Uncharacterized protein (A0A287IB27) in Hordeum vulgare

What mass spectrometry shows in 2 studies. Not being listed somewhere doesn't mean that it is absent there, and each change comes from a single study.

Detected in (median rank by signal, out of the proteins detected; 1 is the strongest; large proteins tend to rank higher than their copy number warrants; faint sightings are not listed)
  root tip  rank 1200 of 3900 (1 study)
  root  rank 1100 of 1900 (1 study)

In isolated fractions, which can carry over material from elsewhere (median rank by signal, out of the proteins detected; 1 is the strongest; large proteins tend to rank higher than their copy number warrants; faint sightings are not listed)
  root tip, chromosomes  rank 770 of 3400 (1 study)
  root tip, chromosome-depleted fraction  rank 1000 of 4200 (1 study)